Title: Cfap69, Cilia- and flagella-associated protein 69, Mus musculus [Q8BH53]

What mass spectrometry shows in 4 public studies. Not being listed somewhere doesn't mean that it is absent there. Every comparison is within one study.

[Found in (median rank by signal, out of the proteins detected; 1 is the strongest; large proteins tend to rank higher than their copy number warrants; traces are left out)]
* sperm	rank 2200 of 4600 (2 studies, 2000 to 2400)

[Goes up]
* early diplotene vs late pachytene spermatocytes, in sorted male germ cells from mouse testis: 1.9× (n=3)

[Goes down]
* old (24 months) vs young (3 months), in whole lung of C57BL/6 mice: quantified only in young (n=4)